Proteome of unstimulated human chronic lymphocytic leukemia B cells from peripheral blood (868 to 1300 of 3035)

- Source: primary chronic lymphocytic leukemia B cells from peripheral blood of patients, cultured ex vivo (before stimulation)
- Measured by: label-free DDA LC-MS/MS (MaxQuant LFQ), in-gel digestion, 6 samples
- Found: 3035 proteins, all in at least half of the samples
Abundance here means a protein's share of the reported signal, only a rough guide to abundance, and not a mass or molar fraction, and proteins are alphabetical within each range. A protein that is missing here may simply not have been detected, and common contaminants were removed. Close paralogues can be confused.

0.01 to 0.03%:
gene	description
ABCB10	ATP-binding cassette sub-family B member 10, mitochondrial
ACAD9	Complex I assembly factor ACAD9, mitochondrial
ACAP1	Arf-GAP with coiled-coil, ANK repeat and PH domain-containing protein 1
ACOT1	Acyl-coenzyme A thioesterase 1
ACOT13	Acyl-coenzyme A thioesterase 13
ACP1	Low molecular weight phosphotyrosine protein phosphatase
ACSF2	Medium-chain acyl-CoA ligase ACSF2, mitochondrial
ADD3	Gamma-adducin
ADPGK	ADP-dependent glucokinase
ADPRS	ADP-ribosylhydrolase ARH3
ADSL	Adenylosuccinate lyase
AFG3L2	Mitochondrial inner membrane m-AAA protease component AFG3L2
AGK	Acylglycerol kinase, mitochondrial
AGL	Glycogen debranching enzyme
AGPAT5	1-acyl-sn-glycerol-3-phosphate acyltransferase epsilon
AHSA1	Activator of 90 kDa heat shock protein ATPase homolog 1
AIMP1	Aminoacyl tRNA synthase complex-interacting multifunctional protein 1
ALYREF	THO complex subunit 4
AP2B1	AP-2 complex subunit beta
AP3B1	AP-3 complex subunit beta-1
APMAP	Adipocyte plasma membrane-associated protein
APOBEC3G	DNA dC->dU-editing enzyme APOBEC-3G
ARHGEF18	Rho guanine nucleotide exchange factor 18
ARHGEF7	Rho guanine nucleotide exchange factor 7
ARL6IP5	PRA1 family protein 3
ARMT1	Damage-control phosphatase ARMT1
ASAH1	Acid ceramidase
ATP5MK	ATP synthase F(0) complex subunit k, mitochondrial
BCAP31	B-cell receptor-associated protein 31
BCAT2	Branched-chain-amino-acid aminotransferase, mitochondrial
BCCIP	BRCA2 and CDKN1A-interacting protein
BIN1	Myc box-dependent-interacting protein 1
BIN2	Bridging integrator 2
BLVRB	Flavin reductase (NADPH)
BPNT1	3'(2'),5'-bisphosphate nucleotidase 1
C11orf54	Ester hydrolase C11orf54
CAB39	Calcium-binding protein 39
CACYBP	Calcyclin-binding protein
CAPN2	Calpain-2 catalytic subunit
CARS1	Cysteine--tRNA ligase, cytoplasmic
CAST	Calpastatin
CCDC88A	Girdin
CD47	Leukocyte surface antigen CD47
CDC5L	Cell division cycle 5-like protein
CDK5RAP3	CDK5 regulatory subunit-associated protein 3
CDKN2AIP	CDKN2A-interacting protein
CHDH	Choline dehydrogenase, mitochondrial
CIRBP	Cold-inducible RNA-binding protein
CLINT1	Clathrin interactor 1
CMAS	N-acylneuraminate cytidylyltransferase
CMPK1	UMP-CMP kinase
CNP	2',3'-cyclic-nucleotide 3'-phosphodiesterase
CNPY3	Protein canopy homolog 3
COPS5	COP9 signalosome complex subunit 5
COPS6	COP9 signalosome complex subunit 6
COX5B	Cytochrome c oxidase subunit 5B, mitochondrial
CPSF1	Cleavage and polyadenylation specificity factor subunit 1
CPSF3	Cleavage and polyadenylation specificity factor subunit 3
CPT2	Carnitine O-palmitoyltransferase 2, mitochondrial
CRIP1	Cysteine-rich protein 1
CTSZ	Cathepsin Z
CUL5	Cullin-5
CUTC	Copper homeostasis protein cutC homolog
CWF19L1	CWF19-like protein 1
CYB5B	Cytochrome b5 type B
DCK	Deoxycytidine kinase
DDI2	Protein DDI1 homolog 2
DDRGK1	DDRGK domain-containing protein 1
DDX19A/DDX19B	ATP-dependent RNA helicase DDX19A
DDX23	Probable ATP-dependent RNA helicase DDX23
DDX39A	ATP-dependent RNA helicase DDX39A
DHRS7	Dehydrogenase/reductase SDR family member 7
DIABLO	Diablo IAP-binding mitochondrial protein
DIS3	Exosome complex exonuclease RRP44
DMD	Dystrophin
DNAJA1	DnaJ homolog subfamily A member 1
DNMBP	Dynamin-binding protein
DOCK11	Dedicator of cytokinesis protein 11
DPP7	Dipeptidyl peptidase 2
DRG1	Developmentally-regulated GTP-binding protein 1
ECHDC1	Ethylmalonyl-CoA decarboxylase
EDC4	Enhancer of mRNA-decapping protein 4
EEA1	Early endosome antigen 1
EEFSEC	Selenocysteine-specific elongation factor
EFHD2	EF-hand domain-containing protein D2
EIF3G	Eukaryotic translation initiation factor 3 subunit G
EIF3K	Eukaryotic translation initiation factor 3 subunit K
EIF4B	Eukaryotic translation initiation factor 4B
EIF4G1	Eukaryotic translation initiation factor 4 gamma 1
EIF5B	Eukaryotic translation initiation factor 5B
ELF1	ETS-related transcription factor Elf-1
EMD	Emerin
EML2	Echinoderm microtubule-associated protein-like 2
ERAP1	Endoplasmic reticulum aminopeptidase 1
ERP44	Endoplasmic reticulum resident protein 44
ETF1	Eukaryotic peptide chain release factor subunit 1
ETHE1	Persulfide dioxygenase ETHE1, mitochondrial
FAM98B	Protein FAM98B
FGD3	FYVE, RhoGEF and PH domain-containing protein 3
FIP1L1	Pre-mRNA 3'-end-processing factor FIP1
FKBP5	Peptidyl-prolyl cis-trans isomerase FKBP5
FLII	Protein flightless-1 homolog
FNBP1	Formin-binding protein 1
FTH1	Ferritin heavy chain
G3BP1	Ras GTPase-activating protein-binding protein 1
GATAD2B	Transcriptional repressor p66-beta
GBP2	Guanylate-binding protein 2
GET3	ATPase GET3
GIT2	ARF GTPase-activating protein GIT2
GLRX3	Glutaredoxin-3
GMDS	GDP-mannose 4,6 dehydratase
GMIP	GEM-interacting protein
GMPS	GMP synthase [glutamine-hydrolyzing]
GNA13	Guanine nucleotide-binding protein subunit alpha-13
GNAI3	Guanine nucleotide-binding protein G(i) subunit alpha-3
GNB2	Guanine nucleotide-binding protein G(I)/G(S)/G(T) subunit beta-2
GNPDA1	Glucosamine-6-phosphate deaminase 1
GOLGA3	Golgin subfamily A member 3
GPS1	COP9 signalosome complex subunit 1
GRK2	Beta-adrenergic receptor kinase 1
GSS	Glutathione synthetase
GSTK1	Glutathione S-transferase kappa 1
GSTM1	Glutathione S-transferase Mu 1
HLA-DMB	HLA class II histocompatibility antigen, DM beta chain
HLA-DOA	HLA class II histocompatibility antigen, DO alpha chain
HPRT1	Hypoxanthine-guanine phosphoribosyltransferase
HSDL2	Hydroxysteroid dehydrogenase-like protein 2
HSPB1	Heat shock protein beta-1
ICAM3	Intercellular adhesion molecule 3
IDH3B	Isocitrate dehydrogenase [NAD] subunit beta, mitochondrial
IDH3G	Isocitrate dehydrogenase [NAD] subunit gamma, mitochondrial
IGLL5/IGLC1	Immunoglobulin lambda-like polypeptide 5
IPO7	Importin-7
ISG20	Interferon-stimulated gene 20 kDa protein
ISOC2	Isochorismatase domain-containing protein 2
ITPA	Inosine triphosphate pyrophosphatase
KCNAB2	Voltage-gated potassium channel subunit beta-2
KIF5B	Kinesin-1 heavy chain
LANCL1	Glutathione S-transferase LANCL1
LBR	Delta(14)-sterol reductase LBR
LETM1	Mitochondrial proton/calcium exchanger protein
LIMD2	LIM domain-containing protein 2
LMAN2	Vesicular integral-membrane protein VIP36
LNPEP	Leucyl-cystinyl aminopeptidase
LSM6	U6 snRNA-associated Sm-like protein LSm6
LYPLA2	Acyl-protein thioesterase 2
LYPLAL1	Lysophospholipase-like protein 1
MAP1S	Microtubule-associated protein 1S
MBNL1	Muscleblind-like protein 1
MCCC1	Methylcrotonoyl-CoA carboxylase subunit alpha, mitochondrial
MCM5	DNA replication licensing factor MCM5
MICAL1	[F-actin]-monooxygenase MICAL1
MOB1A/MOB1B	MOB kinase activator 1A
MORC3	MORC family CW-type zinc finger protein 3
MPI	Mannose-6-phosphate isomerase
MRE11	Double-strand break repair protein MRE11
MTDH	Protein LYRIC
MYDGF	Myeloid-derived growth factor
MYH14	Myosin-14
MYL12B/MYL9	Myosin regulatory light chain 12B
MYO18A	Unconventional myosin-XVIIIa
NAA15	N-alpha-acetyltransferase 15, NatA auxiliary subunit
NACA	Nascent polypeptide-associated complex subunit alpha
NAE1	NEDD8-activating enzyme E1 regulatory subunit
NANS	N-acetylneuraminate-9-phosphate synthase
NAP1L1	Nucleosome assembly protein 1-like 1
NAPA	Alpha-soluble NSF attachment protein
NDUFV1	NADH dehydrogenase [ubiquinone] flavoprotein 1, mitochondrial
NFKB2	Nuclear factor NF-kappa-B p100 subunit
NHERF1	Na(+)/H(+) exchange regulatory cofactor NHE-RF1
NIT1	Deaminated glutathione amidase
NMT1	Glycylpeptide N-tetradecanoyltransferase 1
NPLOC4	Nuclear protein localization protein 4 homolog
NT5C	5'(3')-deoxyribonucleotidase, cytosolic type
NT5C2	Cytosolic purine 5'-nucleotidase
NT5DC1	5'-nucleotidase domain-containing protein 1
NUCB1	Nucleobindin-1
NUDC	Nuclear migration protein nudC
NUDT3	Diphosphoinositol polyphosphate phosphohydrolase 1
NUP133	Nuclear pore complex protein Nup133
NUP205	Nuclear pore complex protein Nup205
NUP50	Nuclear pore complex protein Nup50
NUTF2	Nuclear transport factor 2
OGT	UDP-N-acetylglucosamine--peptide N-acetylglucosaminyltransferase 110 kDa subunit
OSGEP	tRNA N6-adenosine threonylcarbamoyltransferase
OSTF1	Osteoclast-stimulating factor 1
OXSR1	Serine/threonine-protein kinase OSR1
PACS1	Phosphofurin acidic cluster sorting protein 1
PAFAH1B2	Platelet-activating factor acetylhydrolase IB subunit alpha2
PAFAH1B3	Platelet-activating factor acetylhydrolase IB subunit alpha1
PALM2AKAP2	PALM2-AKAP2 fusion protein
PAX5	Paired box protein Pax-5
PCNA	Proliferating cell nuclear antigen
PCYT1A	Choline-phosphate cytidylyltransferase A
PDCD6	Programmed cell death protein 6
PDPR	Pyruvate dehydrogenase phosphatase regulatory subunit, mitochondrial
PDS5B	Sister chromatid cohesion protein PDS5 homolog B
PELP1	Proline-, glutamic acid- and leucine-rich protein 1
PFKM	ATP-dependent 6-phosphofructokinase, muscle type
PITHD1	PITH domain-containing protein 1
PITPNB	Phosphatidylinositol transfer protein beta isoform
PITRM1	Presequence protease, mitochondrial
PLEK	Pleckstrin
PLPBP	Pyridoxal phosphate homeostasis protein
PLRG1	Pleiotropic regulator 1
PMPCB	Mitochondrial-processing peptidase subunit beta
PPA1	Inorganic pyrophosphatase
PPCS	Phosphopantothenate--cysteine ligase
PPP2R2A	Serine/threonine-protein phosphatase 2A 55 kDa regulatory subunit B alpha isoform
PPP3CA	Protein phosphatase 3 catalytic subunit alpha
PPP6C	Serine/threonine-protein phosphatase 6 catalytic subunit
PRKACA	cAMP-dependent protein kinase catalytic subunit alpha
PRKAR1A	cAMP-dependent protein kinase type I-alpha regulatory subunit
PRMT5	Protein arginine N-methyltransferase 5
PRPF4	U4/U6 small nuclear ribonucleoprotein Prp4
PSIP1	PC4 and SFRS1-interacting protein
PSMD14	26S proteasome non-ATPase regulatory subunit 14
PSMD4	26S proteasome non-ATPase regulatory subunit 4
PTGES2	Prostaglandin E synthase 2
PTMA	Prothymosin alpha
PTPRCAP	Protein tyrosine phosphatase receptor type C-associated protein
PURA	Transcriptional activator protein Pur-alpha
PUS1	Pseudouridylate synthase 1 homolog
RAB10	Ras-related protein Rab-10
RAB1A	Ras-related protein Rab-1A
RAB2A	Ras-related protein Rab-2A
RAD21	Double-strand-break repair protein rad21 homolog
RALGPS2	Ras-specific guanine nucleotide-releasing factor RalGPS2
RANBP1	Ran-specific GTPase-activating protein
RAP1GDS1	Rap1 GTPase-GDP dissociation stimulator 1
RASA1	Ras GTPase-activating protein 1
RASGRP2	RAS guanyl-releasing protein 2
RASSF2	Ras association domain-containing protein 2
RBM15	RNA-binding protein 15
RBM4	RNA-binding protein 4
RBM8A	RNA-binding protein 8A
RPA3	Replication protein A 14 kDa subunit
RPIA	Ribose-5-phosphate isomerase
RPL23	Large ribosomal subunit protein uL14
RPS2	Small ribosomal subunit protein uS5
RRBP1	Ribosome-binding protein 1
RTCA	RNA 3'-terminal phosphate cyclase
S100A4	Protein S100-A4
SAMM50	Sorting and assembly machinery component 50 homolog
SASH3	SAM and SH3 domain-containing protein 3
SCAF4	SR-related and CTD-associated factor 4
SCRN1	Secernin-1
SDHB	Succinate dehydrogenase [ubiquinone] iron-sulfur subunit, mitochondrial
SEC22B	Vesicle-trafficking protein SEC22b
SEC23A	Protein transport protein Sec23A
SEPHS1	Selenide, water dikinase 1
SF1	Splicing factor 1
SH3BGRL3	SH3 domain-binding glutamic acid-rich-like protein 3
SH3GLB1	Endophilin-B1
SH3KBP1	SH3 domain-containing kinase-binding protein 1
SIN3A	Paired amphipathic helix protein Sin3a
SLC25A1	Tricarboxylate transport protein, mitochondrial
SLC4A1	Band 3 anion transport protein
SMARCA2	SWI/SNF-related matrix-associated actin-dependent regulator of chromatin subfamily A member 2
SMARCD2	SWI/SNF-related matrix-associated actin-dependent regulator of chromatin subfamily D member 2
SNRPB2	U2 small nuclear ribonucleoprotein B''
SNX3	Sorting nexin-3
SNX9	Sorting nexin-9
SP100	Nuclear autoantigen Sp-100
SPCS2	Signal peptidase complex subunit 2
SPRYD4	SPRY domain-containing protein 4
SRP72	Signal recognition particle subunit SRP72
SRP9	Signal recognition particle 9 kDa protein
SSR4	Translocon-associated protein subunit delta
STAG2	Cohesin subunit SA-2
STAM	Signal transducing adapter molecule 1
STK10	Serine/threonine-protein kinase 10
STOML2	Stomatin-like protein 2, mitochondrial
STRAP	Serine-threonine kinase receptor-associated protein
STRN	Striatin
STT3A	Dolichyl-diphosphooligosaccharide--protein glycosyltransferase subunit STT3A
SYNE1	Nesprin-1
SYNGR2	Synaptogyrin-2
SYPL1	Synaptophysin-like protein 1
TAF15	TATA-binding protein-associated factor 2N
TAP1	Antigen peptide transporter 1
TBCB	Tubulin-folding cofactor B
THOP1	Thimet oligopeptidase
THUMPD1	THUMP domain-containing protein 1
TIMM44	Mitochondrial import inner membrane translocase subunit TIM44
TMED10	Transmembrane emp24 domain-containing protein 10
TMX1	Thioredoxin-related transmembrane protein 1
TPP2	Tripeptidyl-peptidase 2
TRAP1	Heat shock protein 75 kDa, mitochondrial
TRAPPC9	Trafficking protein particle complex subunit 9
TSNAX	Translin-associated protein X
TSPO	Translocator protein
TTLL12	Tubulin--tyrosine ligase-like protein 12
TUBA1A/TUBA3E	Tubulin alpha-1A chain
TUBB8	Tubulin beta-8 chain
TXN	Thioredoxin
TXNRD1	Thioredoxin reductase 1, cytoplasmic
TYMP	Thymidine phosphorylase
UBASH3B	Ubiquitin-associated and SH3 domain-containing protein B
UFC1	Ubiquitin-fold modifier-conjugating enzyme 1
UQCRQ	Cytochrome b-c1 complex subunit 8
USP39	Ubiquitin carboxyl-terminal hydrolase 39
VPS16	Vacuolar protein sorting-associated protein 16 homolog
VPS29	Vacuolar protein sorting-associated protein 29
WASF2	Actin-binding protein WASF2
WDR91	WD repeat-containing protein 91
WIPF1	WAS/WASL-interacting protein family member 1
ZAP70	Tyrosine-protein kinase ZAP-70
ZC3HAV1	Zinc finger CCCH-type antiviral protein 1

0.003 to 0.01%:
gene	description
ABR	Active breakpoint cluster region-related protein
ACO1	Cytoplasmic aconitate hydratase
ACOT9	Acyl-coenzyme A thioesterase 9, mitochondrial
AHNAK	Neuroblast differentiation-associated protein AHNAK
AIMP2	Aminoacyl tRNA synthase complex-interacting multifunctional protein 2
ALDH18A1	Delta-1-pyrroline-5-carboxylate synthase
ALDH3A2	Aldehyde dehydrogenase family 3 member A2
APBB1IP	Amyloid beta A4 precursor protein-binding family B member 1-interacting protein
ARF6	ADP-ribosylation factor 6
ARHGEF6	Rho guanine nucleotide exchange factor 6
ASH2L	Set1/Ash2 histone methyltransferase complex subunit ASH2
ATP6V1E1	V-type proton ATPase subunit E 1
BAG6	Large proline-rich protein BAG6
BANF1	Barrier-to-autointegration factor
BRCC3	Lys-63-specific deubiquitinase BRCC36
BZW1	eIF5-mimic protein 2
CA2	Carbonic anhydrase 2
CD37	Leukocyte antigen CD37
CDK11B	Cyclin-dependent kinase 11B
COPS3	COP9 signalosome complex subunit 3
COX5A	Cytochrome c oxidase subunit 5A, mitochondrial
CPSF2	Cleavage and polyadenylation specificity factor subunit 2
CSDE1	Cold shock domain-containing protein E1
CSRP1	Cysteine and glycine-rich protein 1
CSTF1	Cleavage stimulation factor subunit 1
CTSS	Cathepsin S
DBI	Acyl-CoA-binding protein
DDAH2	Putative hydrolase DDAH2
DEF6	Differentially expressed in FDCP 6 homolog
DYNC1I2	Cytoplasmic dynein 1 intermediate chain 2
EIF4E	Eukaryotic translation initiation factor 4E
EML4	Echinoderm microtubule-associated protein-like 4
ERO1A	ERO1-like protein alpha
FAM114A2	Protein FAM114A2
FARSA	Phenylalanine--tRNA ligase alpha subunit
FCRLA	Fc receptor-like A
FDPS	Farnesyl pyrophosphate synthase
FN3KRP	Ketosamine-3-kinase
GABPA	GA-binding protein alpha chain
GAR1	H/ACA ribonucleoprotein complex subunit 1
GGA2	ADP-ribosylation factor-binding protein GGA2
GMPPB	Mannose-1-phosphate guanylyltransferase catalytic subunit beta
GYS1	Glycogen [starch] synthase, muscle
HIBADH	3-hydroxyisobutyrate dehydrogenase, mitochondrial
HINT2	Adenosine 5'-monophosphoramidase HINT2
HSD17B12	Very-long-chain 3-oxoacyl-CoA reductase
IKZF1	DNA-binding protein Ikaros
ILKAP	Integrin-linked kinase-associated serine/threonine phosphatase 2C
INPP5F	Phosphatidylinositide phosphatase SAC2
IRF4	Interferon regulatory factor 4
ISOC1	Isochorismatase domain-containing protein 1
LACTB	Serine beta-lactamase-like protein LACTB, mitochondrial
LAMTOR1	Ragulator complex protein LAMTOR1
LDAH	Lipid droplet-associated hydrolase
LRRC59	Leucine-rich repeat-containing protein 59
LRRFIP1	Leucine-rich repeat flightless-interacting protein 1
LSM8	U6 snRNA-associated Sm-like protein LSm8
LSS	Lanosterol synthase
METAP2	Methionine aminopeptidase 2
MGST3	Glutathione S-transferase 3, mitochondrial
MOB3A	MOB kinase activator 3A
MS4A1	B-lymphocyte antigen CD20
MTA2	Metastasis-associated protein MTA2
MYO9B	Unconventional myosin-IXb
NAPRT	Nicotinate phosphoribosyltransferase
NDUFA5	NADH dehydrogenase [ubiquinone] 1 alpha subcomplex subunit 5
NDUFB10	NADH dehydrogenase [ubiquinone] 1 beta subcomplex subunit 10
NOP58	Nucleolar protein 58
NUP107	Nuclear pore complex protein Nup107
NUP160	Nuclear pore complex protein Nup160
NUP88	Nuclear pore complex protein Nup88
OGA	Protein O-GlcNAcase
PCYOX1	Prenylcysteine oxidase 1
PDXK	Pyridoxal kinase
PHYKPL	5-phosphohydroxy-L-lysine phospho-lyase
PIK3AP1	Phosphoinositide 3-kinase adapter protein 1
PNN	Pinin
PNPT1	Polyribonucleotide nucleotidyltransferase 1, mitochondrial
POLR2A	DNA-directed RNA polymerase II subunit RPB1
POLR2C	DNA-directed RNA polymerase II subunit RPB3
PPP1R8	Nuclear inhibitor of protein phosphatase 1
PRCP	Lysosomal Pro-X carboxypeptidase
PSMD10	26S proteasome non-ATPase regulatory subunit 10
PTER	N-acetyltaurine hydrolase
PTPN11	Tyrosine-protein phosphatase non-receptor type 11
PTPN7	Tyrosine-protein phosphatase non-receptor type 7
RAB21	Ras-related protein Rab-21
RAB3GAP1	Rab3 GTPase-activating protein catalytic subunit
RBM3	RNA-binding protein 3
RPL22	Large ribosomal subunit protein eL22
RUFY1	RUN and FYVE domain-containing protein 1
S100A6	Protein S100-A6
SAP18	Histone deacetylase complex subunit SAP18
SDR39U1	Epimerase family protein SDR39U1
SEC11A	Signal peptidase complex catalytic subunit SEC11A
SEC13	Protein SEC13 homolog
SELENOH	Selenoprotein H
SERPINB8	Serpin B8
SKIC8	Superkiller complex protein 8
SMARCE1	SWI/SNF-related matrix-associated actin-dependent regulator of chromatin subfamily E member 1
SORD	Sorbitol dehydrogenase
STXBP2	Syntaxin-binding protein 2
SUGT1	Protein SGT1 homolog
TERF2IP	Telomeric repeat-binding factor 2-interacting protein 1
THOC2	THO complex subunit 2
THYN1	Thymocyte nuclear protein 1
TIAL1	Nucleolysin TIAR
TMED9	Transmembrane emp24 domain-containing protein 9
TRIM22	E3 ubiquitin-protein ligase TRIM22
TRIM25	E3 ubiquitin/ISG15 ligase TRIM25
TXNDC17	Thioredoxin domain-containing protein 17
TXNRD2	Thioredoxin reductase 2, mitochondrial
UBAP2L	Ubiquitin-associated protein 2-like
UBE2K	Ubiquitin-conjugating enzyme E2 K
UBE2M	NEDD8-conjugating enzyme Ubc12
USP11	Ubiquitin carboxyl-terminal hydrolase 11
USP47	Ubiquitin carboxyl-terminal hydrolase 47
VAV1	Proto-oncogene vav
VPS26A	Vacuolar protein sorting-associated protein 26A
VPS52	Vacuolar protein sorting-associated protein 52 homolog
WASHC5	WASH complex subunit 5
WDR82	WD repeat-containing protein 82
YBX3	Y-box-binding protein 3
ZFR	Zinc finger RNA-binding protein